## 40S ribosomal protein S19 (I79_010618) in Cricetulus griseus [G3HIY6]

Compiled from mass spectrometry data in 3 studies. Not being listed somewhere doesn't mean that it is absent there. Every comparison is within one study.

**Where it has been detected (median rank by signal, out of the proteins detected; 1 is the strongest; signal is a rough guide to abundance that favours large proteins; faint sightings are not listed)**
CHO-K1 cells; rank 250 of 5000 (2 studies, 110 to 390)
CHO-K1GS cells; rank 260 of 4700 (1 study)

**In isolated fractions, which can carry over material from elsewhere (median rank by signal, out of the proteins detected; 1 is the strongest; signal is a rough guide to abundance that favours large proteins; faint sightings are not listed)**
CHO cells, subcellular fractions pooled; rank 630 of 4600 (1 study)